Title: Felis catus PDCD4 Programmed cell death protein 4 [M3WFY9]

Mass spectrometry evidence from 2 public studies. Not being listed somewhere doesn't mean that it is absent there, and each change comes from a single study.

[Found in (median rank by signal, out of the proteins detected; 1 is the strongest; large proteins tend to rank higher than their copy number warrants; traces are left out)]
adipose tissue — rank 36 of 350 (1 study)
renal medulla — rank 1200 of 2400 (1 study)
skeletal muscle — rank 1300 of 2100 (1 study)